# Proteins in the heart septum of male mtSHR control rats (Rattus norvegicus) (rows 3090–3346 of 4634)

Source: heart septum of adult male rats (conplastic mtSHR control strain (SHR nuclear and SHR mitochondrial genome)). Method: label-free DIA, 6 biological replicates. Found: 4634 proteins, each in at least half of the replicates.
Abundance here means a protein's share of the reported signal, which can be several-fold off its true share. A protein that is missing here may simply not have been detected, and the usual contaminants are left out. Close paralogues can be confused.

Gene	Accession	Description	Share (ppm)
Myo6	A0A8I6ACM8	Unconventional myosin-VI	6.2
Cpn1	Q9EQV8	Carboxypeptidase N catalytic chain	6.2
Nfib	A0A8I6AFY4	Nuclear factor 1	6.2
Dpm1	D4A8N1	Dolichol-phosphate mannosyltransferase subunit 1	6.2
Serpinb9	Q6AYF8	Serpin family B member 9	6.2
Rmc1	Q5PPI8	Regulator of MON1-CCZ1	6.2
Hnrnpll	D4A3E1	Heterogeneous nuclear ribonucleoprotein L-like	6.2
Igbp1	O08836	Immunoglobulin-binding protein 1	6.2
Nucb2	Q9JI85	Nucleobindin-2	6.2
Micu1	Q6P6Q9	Calcium uptake protein 1, mitochondrial	6.2
Diaph1	F1M775	Protein diaphanous homolog 1	6.2
Prpf6	A1A5S1	Pre-mRNA-processing factor 6	6.2
Babam2	Q6P7Q1	BRISC and BRCA1-A complex member 2	6.2
Ei24	Q4KM77	Etoposide-induced protein 2.4 homolog	6.1
Hint3	Q8K3P7	Adenosine 5'-monophosphoramidase HINT3	6.1
Timm17a	O35092	Mitochondrial import inner membrane translocase subunit Tim17-A	6.1
C8h15orf61	D3ZSK9	Similar to ENSANGP00000021391	6.1
Tm9sf3	A0A8I6A822	Transmembrane 9 superfamily member	6.1
Them6	Q5XIE1	Protein THEM6	6.1
Pin4	A0A8I6GKI8	Peptidyl-prolyl cis-trans isomerase	6.1
Jam3	Q68FQ2	Junctional adhesion molecule C	6.1
Pla2g7	A6JJ35	Platelet-activating factor acetylhydrolase	6.1
Cdkn1b	O08769	Cyclin-dependent kinase inhibitor 1B	6.1
Enah	A0A8I5Y4S4	ENAH, actin regulator	6.1
Ifgga2l1	F7F0H6	Similar to interferon-inducible GTPase	6.1
Stau1	Q9ET50	Staufen double-stranded RNA binding protein 1	6.1
Ppp2r5e	A0A8I5ZMG6	Serine/threonine-protein phosphatase 2A 56 kDa regulatory subunit	6.1
Thbs4	P49744	Thrombospondin-4	6.1
Chd4	E9PU01	DNA helicase	6.1
Mocs1	A0A8I6GKB1	Molybdenum cofactor synthesis 1	6.1
Unc119b	A0A0G2K351	Malectin	6
Snrpa1	D3ZZR5	Small nuclear ribonucleoprotein polypeptide A'	6
Adpgk	G3V784	ADP-dependent glucokinase	6
Rars2	F7FFR1	Probable arginine--tRNA ligase, mitochondrial	6
Bin3	Q68FW8	Bridging integrator 3	6
Nek9	A0A8I6AQL7	non-specific serine/threonine protein kinase	6
Esyt2	D3ZJ32	Extended synaptotagmin 2	6
Pgs1	D4A5W8	CDP-diacylglycerol--glycerol-3-phosphate 3-phosphatidyltransferase	6
Ncdn	O35095	Neurochondrin	6
Myo18b	M0R6Z9	Myosin XVIIIb	6
Smpd1	F7ETC0	Sphingomyelin phosphodiesterase	6
Marchf5	F7FGS9	E3 ubiquitin-protein ligase MARCHF5	6
Ccdc93	Q5BJT7	Coiled-coil domain-containing protein 93	6
Fuca1	P17164	Tissue alpha-L-fucosidase	6
Ptpn23	O88902	Tyrosine-protein phosphatase non-receptor type 23	6
Stk38	A0A8I5ZLY4	Serine/threonine kinase 38	6
Acbd5	A0FKI7	Acyl-CoA-binding domain-containing protein 5	5.9
Trim7	D3ZNJ9	RING-type E3 ubiquitin transferase	5.9
Smc3	P97690	Structural maintenance of chromosomes protein 3	5.9
Trmu	B1WC37	Mitochondrial tRNA-specific 2-thiouridylase 1	5.9
Itsn1	Q9WVE9	Intersectin-1	5.9
Gid8	Q6YDN8	GID complex subunit 8 homolog	5.9
Cfd	P32038	Complement factor D	5.9
Lsm14b	A0A0G2JZY0	LSM family member 14B	5.9
Mon2	D3ZKH2	Protein MON2 homolog	5.9
Zmpste24	D4A5K6	CAAX prenyl protease	5.9
ENSRNOG00000069443	A0A8I6AS54	Heterogeneous nuclear ribonucleoprotein Q acidic domain-containing protein	5.9
Hdac6	D3ZVD8	histone deacetylase	5.9
Cc2d1b	Q5FVK6	Coiled-coil and C2 domain-containing protein 1B	5.9
Traf2	B5DFH7	TNF receptor-associated factor	5.9
Styxl2	D3ZRM0	Dual specificity phosphatase 27, atypical	5.9
Ufsp2	Q5XIB4	Ufm1-specific protease 2	5.9
Ptpn1	P20417	Tyrosine-protein phosphatase non-receptor type 1	5.9
Afdn	O35889	Afadin	5.9
Map4k4	A0A8I5ZLV4	non-specific serine/threonine protein kinase	5.9
Aamp	G3V7V2	Angio-associated, migratory cell protein	5.9
Spon1	P35446	Spondin-1	5.9
Cybc1	Q6AYA6	Cytochrome b-245 chaperone 1	5.8
Phf24	A0A8I6GMB9	PHD finger protein 24	5.8
Hexa	Q641X3	Beta-hexosaminidase subunit alpha	5.8
U2af1	Q3KR55	U2 small nuclear RNA auxiliary factor 1	5.8
Xpnpep3	B5DEQ3	Xaa-Pro aminopeptidase 3	5.8
Exoc5	P97878	Exocyst complex component 5	5.8
Rgcc	Q9Z2P4	Regulator of cell cycle RGCC	5.8
Chmp7	D4A7H9	Charged multivesicular body protein 7	5.8
Polr2c	Q5EB90	RNA polymerase II subunit C	5.8
Ucp3	P56499	Putative mitochondrial transporter UCP3	5.8
Tex264	A6I2V0	Testis expressed 264	5.8
Pde6d	D3ZRD3	Retinal rod rhodopsin-sensitive cGMP 3',5'-cyclic phosphodiesterase subunit delta	5.8
Echdc1	Q6AYG5	Ethylmalonyl-CoA decarboxylase	5.8
Gss	P46413	Glutathione synthetase	5.8
Raph1	A0A8I6A272	Ras association (RalGDS/AF-6) and pleckstrin homology domains 1	5.8
Ncstn	Q8CGU6	Nicastrin	5.8
Abcc1	Q8CG09	Multidrug resistance-associated protein 1	5.8
Tbl2	M0RCS2	Transducin (beta)-like 2	5.8
Agpat2	D4AC45	1-acyl-sn-glycerol-3-phosphate acyltransferase	5.8
Q5U2Q3	Q5U2Q3	Ester hydrolase C11orf54 homolog	5.8
Wdr37	A0A8I6AE33	WD repeat-containing protein 37	5.7
Pals2	A0A8I6GMH8	Membrane palmitoylated protein 6	5.7
Mapk8	P49185	Mitogen-activated protein kinase 8	5.7
Impact	Q5GFD9	Protein IMPACT	5.7
Ptk2	O35346	Focal adhesion kinase 1	5.7
Pgpep1	Q76IC5	Pyroglutamyl-peptidase 1	5.7
Pspc1	Q4KLH4	Paraspeckle component 1	5.7
Fads6	D3ZEE9	Fatty acid desaturase 6	5.7
Chmp5	Q4QQV8	Charged multivesicular body protein 5	5.7
Selenoi	B4F7D7	Selenoprotein I	5.7
Gbp6	A0A8I6A3C3	Guanylate binding protein family member 6	5.7
Btf3	F7EZE5	Transcription factor BTF3	5.7
Ppip5k2	A0A8I5XWD7	Inositol hexakisphosphate and diphosphoinositol-pentakisphosphate kinase	5.7
Nup155	P37199	Nuclear pore complex protein Nup155	5.7
Smc1a	Q9Z1M9	Structural maintenance of chromosomes protein 1A	5.7
Lrrc2	F7F213	Leucine rich repeat containing 2	5.7
Ctnnbl1	Q4V8K2	Beta-catenin-like protein 1	5.7
Vipas39	Q5PQN6	Spermatogenesis-defective protein 39 homolog	5.7
Scyl2	D4A1Y0	SCY1 like pseudokinase 2	5.7
Jam2	Q3MHC0	Junctional adhesion molecule 2	5.7
Fcgrt	P13599	IgG receptor FcRn large subunit p51	5.6
Arhgef1	Q9Z1I6	Rho guanine nucleotide exchange factor 1	5.6
Mia2	A0A8I5ZSK4	MIA SH3 domain ER export factor 2	5.6
Tkfc	Q4KLZ6	Triokinase/FMN cyclase	5.6
Epb41l1	Q9WTP0	Band 4.1-like protein 1	5.6
Lrba	A0A0G2JYR4	LPS responsive beige-like anchor protein	5.6
Smdt1	A0A8I6ASM9	Essential MCU regulator, mitochondrial	5.6
Tep1	O08653	Telomerase protein component 1	5.6
Nub1	A0A8I5Y4X4	Negative regulator of ubiquitin-like proteins 1	5.6
Rabl6	D3ZKQ4	RAB, member RAS oncogene family-like 6	5.6
Adcy6	Q03343	Adenylate cyclase type 6	5.6
Cd200	P04218	OX-2 membrane glycoprotein	5.6
Nudt18	Q641Y7	8-oxo-dGDP phosphatase NUDT18	5.6
Plcb3	Q99JE6	1-phosphatidylinositol 4,5-bisphosphate phosphodiesterase beta-3	5.6
Arvcf	B4F7F3	Splicing regulator ARVCF	5.6
Tm9sf4	Q4KLL4	Transmembrane 9 superfamily member 4	5.6
Gmppa	Q5XIC1	Mannose-1-phosphate guanylyltransferase regulatory subunit alpha	5.6
Dera	F1M1H0	deoxyribose-phosphate aldolase	5.5
Prkca	P05696	Protein kinase C alpha type	5.5
Pycard	G3V8L1	PYD and CARD domain containing	5.5
Txndc9	Q8K581	Thioredoxin domain-containing protein 9	5.5
Gsta6	Q6AXY0	Glutathione S-transferase A6	5.5
Ppp6r2	A0A0G2JV49	Protein phosphatase 6, regulatory subunit 2	5.5
Tmem160	D3ZZU4	Transmembrane protein 160	5.5
Setd3	G3V6U9	Actin-histidine N-methyltransferase	5.5
Tgfb1i1	Q99PD6	Transforming growth factor beta-1-induced transcript 1 protein	5.5
Cyp4f5	P51870	Cytochrome P450 4F5	5.5
Praf2	A0A0G2JTX2	PRA1 family protein	5.5
Sdhaf3	Q6TUF2	Succinate dehydrogenase assembly factor 3, mitochondrial	5.5
Akap12	Q5QD51	A-kinase anchor protein 12	5.5
Nudt4	Q99MY2	Diphosphoinositol polyphosphate phosphohydrolase 2	5.5
Usp2	Q5U349	Ubiquitin carboxyl-terminal hydrolase 2	5.5
Dffa	A0A8I6ANF5	DNA fragmentation factor subunit alpha	5.5
Polr2a	D4A5A6	DNA-directed RNA polymerase subunit	5.5
Cfp	A6JZQ8	Complement factor properdin	5.5
Apob	Q7TMA5	Apolipoprotein B-100	5.5
Tp53bp2	F1M5H6	Tumor protein p53 binding protein, 2	5.4
Lyn	Q07014	Tyrosine-protein kinase Lyn	5.4
Zer1	F1LQI6	Zyg-11 related, cell cycle regulator	5.4
Rabgap1	A0A8I5Y656	RAB GTPase activating protein 1	5.4
Gsdmd	A0A096MJ11	Gasdermin D	5.4
Clic2	Q5M883	Chloride intracellular channel protein 2	5.4
Irgm	Q6AYC2	Immunity-related GTPase family M protein	5.4
Commd2	D3ZLN7	COMM domain containing 2	5.4
Lipt2	D3Z9Z2	Putative lipoyltransferase 2, mitochondrial	5.4
Gramd4	A0A8I6GKJ8	GRAM domain containing 4	5.4
Spp2	Q62740	Secreted phosphoprotein 24	5.4
Alkbh7	M0R7T2	AlkB homolog 7	5.4
Plcd3	D4A978	Phosphoinositide phospholipase C	5.4
Grhpr	A0A8J8XIM5	Glyoxylate and hydroxypyruvate reductase	5.4
Stam	B5DF55	Signal transducing adaptor molecule	5.4
Snrpf	D4AAT4	Sm protein F	5.4
Bloc1s3	D4A3V6	Biogenesis of lysosome-related organelles complex 1 subunit 3	5.4
Vps33a	Q63615	Vacuolar protein sorting-associated protein 33A	5.4
Mrpl42	P0C2B9	Large ribosomal subunit protein mL42	5.4
Tmx1	A0A8I5ZT91	Thioredoxin-related transmembrane protein 1	5.4
Wdr5	Q498M4	WD repeat-containing protein 5	5.4
Vamp2	P63045	Vesicle-associated membrane protein 2	5.4
Ppef2	D3ZN69	Serine/threonine-protein phosphatase with EF-hands	5.4
Mtmr9	A6K6G4	Myotubularin related protein 9	5.3
Nqo1	P05982	NAD(P)H dehydrogenase [quinone] 1	5.3
Zw10	Q4V8C2	Centromere/kinetochore protein zw10 homolog	5.3
Dnajc3	Q9R0T3	DnaJ homolog subfamily C member 3	5.3
Syap1	F7F350	Synapse associated protein 1	5.3
Odr4	A0A8I6AVP7	Protein odr-4 homolog	5.3
Lmf2	A1L1J9	Lipase maturation factor 2	5.3
Inpp4b	Q9QWG5	Type II inositol 3,4-bisphosphate 4-phosphatase	5.3
Fem1a	Q4V890	Protein fem-1 homolog A	5.3
Gpat3	Q4V8J4	Glycerol-3-phosphate acyltransferase 3	5.3
Dbn1	Q07266	Drebrin	5.3
Il1rap	Q63621	Interleukin-1 receptor accessory protein	5.3
Rnf213	A0A8I6AKP6	Ring finger protein 213	5.3
Rab23	D3ZRM5	RAB23, member RAS oncogene family	5.3
St3gal5	Q68G12	Lactosylceramide alpha-2,3-sialyltransferase	5.3
ENSRNOG00000068816	A0A8I6AF38	Large ribosomal subunit protein mL50	5.3
Fkbp9	Q66H94	Peptidyl-prolyl cis-trans isomerase FKBP9	5.3
Vamp8	Q9WUF4	Vesicle-associated membrane protein 8	5.3
Filip1	Q8K4T4	Filamin-A-interacting protein 1	5.3
Trappc13	Q5M887	Trafficking protein particle complex subunit 13	5.3
Uaca	D3ZGS5	Uveal autoantigen with coiled-coil domains and ankyrin repeats	5.3
Cyp27a1	P17178	Sterol 26-hydroxylase, mitochondrial	5.3
Gopc	A0A8I5ZTW6	Golgi associated PDZ and coiled-coil motif containing	5.2
Wbp11	Q5PQQ2	WW domain-binding protein 11	5.2
Lcmt1	Q6P4Z6	Leucine carboxyl methyltransferase 1	5.2
Mtrf1	M0RDC8	Mitochondrial translation release factor 1	5.2
Prkaa1	P54645	5'-AMP-activated protein kinase catalytic subunit alpha-1	5.2
Rasa1	P50904	Ras GTPase-activating protein 1	5.2
P33monox	Q5U2R6	Putative monooxygenase p33MONOX	5.2
Scfd2	Q5U2R9	Sec1 family domain containing 2	5.2
Egfr	G3V6K6	Receptor protein-tyrosine kinase	5.2
Dmpk	A0A8I6ANX6	non-specific serine/threonine protein kinase	5.2
Gbp7	D3ZV82	Similar to guanylate binding protein family, member 6	5.2
Eif4g3	A0A8I6AMY8	Eukaryotic translation initiation factor 4 gamma, 3	5.2
Dph6	Q5M9F5	Diphthine--ammonia ligase	5.2
Nrbp1	A0A8I6GDA0	Nuclear receptor binding protein 1	5.2
Snu13	P55770	NHP2-like protein 1	5.2
ENSRNOG00000066380	A0A0G2K828	Ig-like domain-containing protein	5.2
Sf1	A0A8I6G7I2	Splicing factor 1	5.2
Pgm2l1	D3Z955	Phosphoglucomutase 2-like 1	5.2
Zbtb20	D4A1U1	Zinc finger and BTB domain containing 20	5.2
Setd7	D4ADE5	Histone-lysine N-methyltransferase SETD7	5.2
Mrrf	Q5RKI9	Ribosome-recycling factor, mitochondrial	5.2
Eif2b5	Q64350	Translation initiation factor eIF2B subunit epsilon	5.2
Wnk2	A0A8I6AC38	non-specific serine/threonine protein kinase	5.2
Ptprm	A0A0G2K8V0	protein-tyrosine-phosphatase	5.1
Pklr	P12928	Pyruvate kinase PKLR	5.1
Szrd1	Q5XIA2	SUZ RNA-binding domain-containing	5.1
Ube2g2	B2RYD0	E2 ubiquitin-conjugating enzyme	5.1
Ube4b	F1M8V2	Ubiquitin conjugation factor E4	5.1
Rnase4	O55004	Ribonuclease 4	5.1
Pcna	P04961	Proliferating cell nuclear antigen	5.1
Trappc8	F1M9W9	Trafficking protein particle complex subunit 8	5.1
Ubxn6	A0A0G2K012	UBX domain protein 6	5.1
Pik3ca	A0A0G2K344	Phosphatidylinositol 4,5-bisphosphate 3-kinase catalytic subunit alpha isoform	5.1
Pik3r1	Q63787	Phosphatidylinositol 3-kinase regulatory subunit alpha	5.1
Yif1a	B0BMV4	Protein YIF1	5.1
Azgp1	Q63678	Zinc-alpha-2-glycoprotein	5.1
Nfia	P09414	Nuclear factor 1 A-type	5.1
Ggact	Q4KM86	Gamma-glutamylaminecyclotransferase	5.1
Lrrc4b	P0CC10	Leucine-rich repeat-containing protein 4B	5.1
Thrap3	Q5M7V8	Thyroid hormone receptor-associated protein 3	5.1
Mia3	A0A0G2JVM2	MIA SH3 domain ER export factor 3	5.1
Tab1	A0A0U1RRU5	TGF-beta activated kinase 1/MAP3K7 binding protein 1	5.1
Srsf5	Q09167	Serine/arginine-rich splicing factor 5	5.1
Slc38a2	Q9JHE5	Sodium-coupled neutral amino acid symporter 2	5
Niban1	Q9ESN0	Protein Niban 1	5
Lsm14a	A0A096MJY7	LSM14A mRNA processing body assembly factor	5
Nup205	D4A7R3	Nucleoporin 205	5
C1qa	P31720	Complement C1q subcomponent subunit A	5
Kif2a	Q9WV63	Kinesin-like protein KIF2A	5
Ccdc25	D4AAU6	Coiled-coil domain-containing protein 25	5
Mrpl27	D3ZTW8	Mitochondrial ribosomal protein L27	5
Csnk1d	Q06486	Casein kinase I isoform delta	5
Arfgef2	Q7TSU1	Brefeldin A-inhibited guanine nucleotide-exchange protein 2	5
Kcnj5	P48548	G protein-activated inward rectifier potassium channel 4	5
Pip4p2	Q4V888	Type 2 phosphatidylinositol 4,5-bisphosphate 4-phosphatase	5
Lage3	D3ZPW6	Uncharacterized protein	5
Endod1	D3ZIP8	Endonuclease domain containing 1	5
Rabep2	Q62835	Rab GTPase-binding effector protein 2	5
Sephs2	A6I9N8	selenide, water dikinase	5
Exoc7	O54922	Exocyst complex component 7	5
Pald1	D3ZCT5	Paladin	5
Fam50a	G3V9M8	Family with sequence similarity 50, member A	4.9
Pafah2	P83006	Platelet-activating factor acetylhydrolase 2, cytoplasmic	4.9
Ankmy2	A0A0G2K8N6	Ankyrin repeat and MYND domain containing 2	4.9
Ppil3	Q812D3	Peptidyl-prolyl cis-trans isomerase-like 3	4.9
Sap18	G3V7F6	Histone deacetylase complex subunit SAP18	4.9
Coq10b	Q5I0I9	Coenzyme Q-binding protein COQ10 homolog B, mitochondrial	4.9
Mtif3	A0A8I5ZWK9	Mitochondrial translational initiation factor 3	4.9
Tbcc	B2GUZ7	Tubulin folding cofactor C	4.9